Protein abundance in human HL-60 promyelocytic leukemia cells [1-474 of 3798]

HL-60 is a human acute myeloid leukemia cell line arrested at the promyelocyte stage of neutrophil development. Whole-cell lysates of cultured cells were digested, fractionated at high pH and analysed by label-free mass spectrometry. The data were collected to find peptides encoded by supposedly non-coding RNAs, and here they are used as a survey of the cells' protein content.

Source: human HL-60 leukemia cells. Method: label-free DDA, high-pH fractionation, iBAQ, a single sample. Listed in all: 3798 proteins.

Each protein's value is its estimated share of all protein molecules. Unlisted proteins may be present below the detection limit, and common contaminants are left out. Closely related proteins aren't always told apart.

• H4C1: 2.4%
• MIF: 1.5%
• ACTB: 1.5%
• H3-3A: 1.3%
• H1-2/H1-4/H1-3: 1.2%
• HSPE1: 1.2%
• GAPDH: 1.2%
• ENO1: 1.1%
• RPLP2: 1%
• H2BC4/H2BC12: 0.98%
• RPL22: 0.96%
• TUBB4B/TUBB4A: 0.95%
• RAC2: 0.92%
• LDHA: 0.87%
• RPS14: 0.85%
• TPI1: 0.82%
• PFN1: 0.81%
• PPIA: 0.8%
• RPS27A/UBA52: 0.76%
• TUBA1B/TUBA4A: 0.74%
• PKM: 0.73%
• ERH: 0.72%
• CFL1: 0.71%
• MPO: 0.69%
• HSP90AB1: 0.68%
• RPSA: 0.67%
• RPL18: 0.67%
• RPL14: 0.67%
• ALDOA: 0.64%
• EEF1A1: 0.62%
• RAN: 0.61%
• RPLP1: 0.58%
• TUBB: 0.58%
• LDHB: 0.56%
• HNRNPD: 0.55%
• NACA: 0.55%
• RPL27A: 0.51%
• RPL23A: 0.49%
• ATP5F1B: 0.49%
• HNRNPC: 0.48%
• HNRNPA1: 0.47%
• HSPA8: 0.46%
• PGAM1: 0.45%
• ARHGDIB: 0.45%
• RPS12: 0.43%
• RPS5: 0.43%
• RPL7A: 0.41%
• H2AZ2/H2AZ1: 0.41%
• RPS25: 0.41%
• ARPC4: 0.4%
• TMSB4X: 0.39%
• STMN1: 0.39%
• RACK1: 0.38%
• RHOA: 0.37%
• CORO1A: 0.37%
• TALDO1: 0.37%
• MYL6: 0.35%
• RPS23: 0.35%
• LCP1: 0.35%
• HNRNPA2B1: 0.35%
• RPS3: 0.34%
• PGK1: 0.34%
• MDH2: 0.34%
• SRSF7/SRSF3: 0.34%
• HSPA5: 0.32%
• SUB1: 0.32%
• HSPD1: 0.32%
• EEF2: 0.32%
• FAU: 0.31%
• RPS6: 0.31%
• FKBP1A: 0.3%
• SH3BGRL3: 0.3%
• S100A11: 0.29%
• NME2: 0.28%
• HNRNPH1: 0.28%
• PRDX1: 0.28%
• SNRPD2: 0.28%
• CLIC1: 0.28%
• SNRPD3: 0.28%
• DDT/DDTL: 0.28%
• RPS8: 0.27%
• PHB1: 0.26%
• CALM3/CALM2/CALM1: 0.26%
• CLNS1A: 0.26%
• RPS17: 0.25%
• TAGLN2: 0.25%
• RPL12: 0.25%
• CAPZA1: 0.25%
• FABP5: 0.24%
• RPS19: 0.24%
• MDH1: 0.24%
• NCL: 0.24%
• RPS2: 0.24%
• PSMA6: 0.24%
• DUT: 0.23%
• ATP5MK: 0.23%
• P4HB: 0.23%
• RPL18A: 0.22%
• HNRNPAB: 0.22%
• ATP5MG: 0.22%
• DDX39B: 0.22%
• PCBP2: 0.21%
• ATP5F1A: 0.21%
• PA2G4: 0.21%
• PDIA3: 0.21%
• DKFZp686J1372: 0.21%
• RPL36: 0.21%
• SNRPD1: 0.21%
• GPI: 0.21%
• EIF4A1: 0.2%
• ANP32E: 0.2%
• PRTN3: 0.19%
• CCT3: 0.19%
• EEF1B2: 0.19%
• PRDX6: 0.19%
• MTPN: 0.19%
• HNRNPK: 0.19%
• CANX: 0.19%
• PDIA6: 0.19%
• EIF5A/EIF5AL1: 0.19%
• HSP90AA1: 0.19%
• YWHAB: 0.19%
• SLC25A5: 0.19%
• PPIB: 0.18%
• GLRX: 0.18%
• HMGB2: 0.18%
• TCP1: 0.18%
• APEX1: 0.18%
• ACTR3: 0.18%
• RPL4: 0.18%
• PTGES3: 0.18%
• CCT2: 0.18%
• ANP32A: 0.18%
• TIMM13: 0.18%
• RPS20: 0.18%
• SPCS1: 0.18%
• AHCY: 0.17%
• RPL11: 0.17%
• SOD1: 0.17%
• VDAC1: 0.17%
• PEBP1: 0.17%
• YWHAQ: 0.17%
• CBX3: 0.17%
• HSPA9: 0.16%
• RPL5: 0.16%
• GNB1: 0.16%
• RPS4X/RPS4Y1: 0.16%
• RPL30: 0.16%
• ENO2: 0.16%
• MGST1: 0.16%
• LRRC59: 0.16%
• CCT8: 0.16%
• RPS10/RPS10P5: 0.16%
• EEF1G: 0.16%
• RAB7A: 0.16%
• NDUFA4: 0.15%
• HMGB1/HMGB1P1: 0.15%
• ACTN4: 0.15%
• RAP1B/RAP1BL: 0.15%
• MT-CO2: 0.15%
• ACAT1: 0.15%
• PAICS: 0.14%
• CYCS: 0.14%
• DDX17: 0.14%
• HNRNPL: 0.14%
• CIRBP: 0.14%
• PRDX5: 0.14%
• RPS27L: 0.14%
• ST13P4/ST13: 0.14%
• RPL38: 0.13%
• RANBP1: 0.13%
• PGD: 0.13%
• CDC42: 0.13%
• HNRNPM: 0.13%
• ANXA1: 0.13%
• ANP32B: 0.13%
• GMFG: 0.13%
• YWHAZ: 0.13%
• PSMA5: 0.13%
• CCT5: 0.13%
• TKT: 0.13%
• CCT7: 0.12%
• CCT6A: 0.12%
• ELAVL1: 0.12%
• GSTO1: 0.12%
• CS: 0.12%
• RPL9: 0.12%
• PSME3: 0.12%
• SH3BGRL: 0.12%
• TUFM: 0.12%
• VDAC2: 0.12%
• RPL8: 0.12%
• EEF1D: 0.12%
• PCBP1: 0.12%
• TMEM33: 0.11%
• COX5B: 0.11%
• CCT4: 0.11%
• ARF1/ARF3: 0.11%
• PSME1: 0.11%
• CAP1: 0.11%
• CAT: 0.11%
• RPL37A: 0.11%
• TMEM109: 0.11%
• SRP14: 0.11%
• RTN4: 0.11%
• RAB6A: 0.11%
• RPS11: 0.11%
• SSR4: 0.11%
• ATP5PO: 0.11%
• PABPN1: 0.11%
• PNP: 0.11%
• RPS9: 0.1%
• TPT1: 0.1%
• PHB2: 0.1%
• PSMA4: 0.1%
• PCNA: 0.1%
• ETFA: 0.1%
• SLC25A3: 0.1%
• HNRNPA3: 0.099%
• LMNB1: 0.099%
• HNRNPU: 0.099%
• RPL10A: 0.099%
• RPL23: 0.099%
• RPL13A: 0.098%
• A8K6Q8 (Transferrin receptor protein 1): 0.097%
• RPLP0: 0.097%
• VAT1: 0.097%
• COX7A2: 0.097%
• ELOC: 0.096%
• RPA2: 0.095%
• RUVBL2: 0.094%
• ATIC: 0.094%
• B2M: 0.093%
• GNAI2: 0.093%
• GOT2: 0.093%
• TXN: 0.092%
• IMPDH2: 0.091%
• ERP29: 0.091%
• MYH9: 0.091%
• ELOB: 0.089%
• RPL6: 0.088%
• YWHAH: 0.088%
• RPL10: 0.087%
• CHCHD2/CHCHD2P9: 0.087%
• ARHGDIA: 0.087%
• PSMA7/PSMA8: 0.087%
• RPS13: 0.086%
• PPA1: 0.086%
• ECHS1: 0.085%
• RPL17: 0.085%
• NAP1L1: 0.085%
• HSP90B1: 0.083%
• GSTP1: 0.082%
• RALY: 0.082%
• NDUFAB1: 0.082%
• MYL12A/MYL9/MYL12B: 0.081%
• DAD1: 0.08%
• SFPQ: 0.08%
• ATP5F1C: 0.08%
• PFDN2: 0.079%
• TMCO1: 0.079%
• SYNCRIP: 0.079%
• EIF3K: 0.078%
• PABPC1: 0.078%
• CDK1: 0.078%
• AK2: 0.077%
• CAPZB: 0.077%
• RAB5C: 0.076%
• ILF2: 0.076%
• COMT: 0.075%
• LRPPRC: 0.075%
• PSMB5: 0.074%
• SNRPA1: 0.074%
• HPRT1: 0.073%
• RPL15: 0.073%
• RPS21: 0.072%
• HNRNPA0: 0.072%
• COX5A: 0.072%
• BLTP3A: 0.071%
• RPL7: 0.071%
• SAR1A: 0.071%
• ARPC2: 0.07%
• UBE2M: 0.069%
• BSG: 0.069%
• PRMT1: 0.069%
• NOP58: 0.069%
• RPN2: 0.069%
• RBMX/RBMXL1: 0.067%
• YWHAE: 0.067%
• PFDN5: 0.067%
• SLC25A10: 0.065%
• RBBP4: 0.065%
• EIF6: 0.064%
• CAPRIN1: 0.064%
• PSMA3: 0.064%
• DAZAP1: 0.064%
• FLNA: 0.064%
• MSN: 0.063%
• RPS3A: 0.063%
• DCTPP1: 0.063%
• SERBP1: 0.063%
• RPS26/RPS26P11: 0.063%
• FUBP1: 0.063%
• TMX1: 0.062%
• NDUFB10: 0.062%
• FASN: 0.061%
• VAPA: 0.061%
• PDIA4: 0.06%
• RPN1: 0.06%
• XRCC5: 0.06%
• PARK7: 0.059%
• TSN: 0.059%
• NUBP2: 0.059%
• SHMT2: 0.059%
• DHX9: 0.058%
• LAMTOR5: 0.058%
• PRDX3: 0.058%
• ATP1B3: 0.058%
• RPL35: 0.057%
• XRCC6: 0.057%
• IDH2: 0.057%
• FUS: 0.057%
• COX17: 0.056%
• GRPEL1: 0.056%
• HSD17B10: 0.056%
• PPP1CA/PPP1CC: 0.056%
• F4ZW66 (NF110b): 0.055%
• SKP1: 0.055%
• VCP: 0.055%
• RAB10: 0.054%
• HLA-A: 0.054%
• U2AF2: 0.054%
• RPA3: 0.054%
• STOML2: 0.054%
• EIF4H: 0.054%
• MACROH2A1: 0.053%
• ETFB: 0.053%
• RBM3: 0.053%
• DDX5: 0.053%
• EIF4A3: 0.053%
• NASP: 0.052%
• PSMF1: 0.052%
• NDUFS5: 0.052%
• COX4I1: 0.052%
• RPL32: 0.052%
• TMED7: 0.051%
• TOMM20: 0.051%
• TRIM28: 0.051%
• C1QBP: 0.051%
• RTN3: 0.051%
• PSMC1: 0.05%
• STIP1: 0.05%
• RPL24: 0.05%
• CAPG: 0.05%
• TPD52L2: 0.05%
• RPL21: 0.05%
• FDPS: 0.049%
• SLIRP: 0.049%
• SPN: 0.049%
• ETF1: 0.049%
• FERMT3: 0.049%
• RNH1: 0.049%
• GDI2: 0.049%
• TMED10: 0.049%
• GLRX5: 0.048%
• PYCARD: 0.048%
• PDHA1: 0.048%
• DHX15: 0.048%
• KHDRBS1: 0.048%
• MCM5: 0.048%
• PSME2: 0.047%
• FAH: 0.047%
• TLN1: 0.047%
• UBE2V1/UBE2V2: 0.047%
• RPS16: 0.047%
• PRDX4: 0.047%
• YBX1: 0.047%
• HSPH1: 0.047%
• YWHAG: 0.046%
• PSMB8: 0.046%
• VDAC3: 0.046%
• PRPS1/PRPS1L1: 0.046%
• DDOST: 0.046%
• RNPEP: 0.046%
• RANGAP1: 0.046%
• CTSD: 0.046%
• PGLS: 0.045%
• MAT2B: 0.045%
• KPNB1: 0.045%
• ACTR2: 0.045%
• COX6B1: 0.045%
• HNRNPH3: 0.045%
• EIF3C/EIF3CL: 0.045%
• PDCD5: 0.045%
• MNDA: 0.045%
• CSK: 0.044%
• PSMB3: 0.044%
• RAB14: 0.044%
• MIS12: 0.044%
• NONO: 0.044%
• HMGA1: 0.043%
• EIF2S3/EIF2S3B: 0.043%
• TOMM40: 0.043%
• NDUFA5: 0.043%
• NDUFA8: 0.043%
• ACTL6A: 0.043%
• VARS1: 0.043%
• OTUB1: 0.042%
• HAT1: 0.042%
• PSMA1: 0.042%
• CALR: 0.042%
• ATP1A1: 0.041%
• CYB5R3: 0.041%
• SNU13: 0.041%
• SFXN1: 0.041%
• RCC1: 0.041%
• PSAT1: 0.041%
• PRKCSH: 0.041%
• TXNDC5: 0.04%
• GANAB: 0.04%
• EIF1/EIF1B: 0.04%
• HSPA4: 0.04%
• PARP1: 0.04%
• RPL3: 0.04%
• SND1: 0.04%
• RPL13: 0.04%
• PSMD6: 0.039%
• WBP2: 0.039%
• GYG1: 0.039%
• IDH3A: 0.039%
• RPS24: 0.039%
• EIF4E: 0.039%
• UBE2K: 0.039%
• TNPO1: 0.039%
• ZNF207: 0.038%
• UBA1: 0.038%
• GRB2: 0.038%
• EIF3B: 0.038%
• TMPO: 0.038%
• ATP5PD: 0.038%
• HDAC2: 0.038%
• RNF114: 0.038%
• NAPA: 0.037%
• FARSB: 0.037%
• GNB2: 0.037%
• PSMC6: 0.037%
• DDX18: 0.037%
• UQCRB: 0.037%
• EIF3J: 0.037%
• RCC2: 0.037%
• SSRP1: 0.036%
• DBNL: 0.036%
• CLTC: 0.036%
• SYPL1: 0.036%
• COA6: 0.036%
• UBE2S: 0.036%
• PTBP1: 0.036%
• NANS: 0.035%
• CHCHD3: 0.035%
• HCLS1: 0.035%
• PSMD9: 0.035%
• HNRNPR: 0.035%
• OCIAD1: 0.035%
• MTCH2: 0.035%
• TARS1: 0.034%
• PSMB6: 0.034%
• UBE2I: 0.034%
• CMPK1: 0.034%
• PSMA2: 0.034%
• DLD: 0.034%
• HDGF: 0.034%
• CNPY2: 0.033%
• RAB11A/RAB11B: 0.033%
• CTSC: 0.033%

Besides histones, ribosomal proteins and glycolytic enzymes, the granule enzyme myeloperoxidase ranks among the most abundant proteins, as expected for promyelocytic cells. The hematopoietic GTPase RAC2 and its inhibitor ARHGDIB are also prominent.